# Salmo salar PUR9 (Bifunctional purine biosynthesis protein ATIC) [B5X2R0]

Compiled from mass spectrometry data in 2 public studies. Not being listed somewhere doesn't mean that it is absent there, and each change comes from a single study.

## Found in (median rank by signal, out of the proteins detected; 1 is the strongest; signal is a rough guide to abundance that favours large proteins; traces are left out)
* pituitary gland | rank 610 of 9400 (1 study)
* skin mucus | rank 250 of 860 (1 study)
* telencephalon | rank 850 of 9700 (1 study)
* cerebellum | rank 880 of 9300 (1 study)
* medulla oblongata | rank 980 of 9100 (1 study)
* optic tectum | rank 1000 of 9400 (1 study)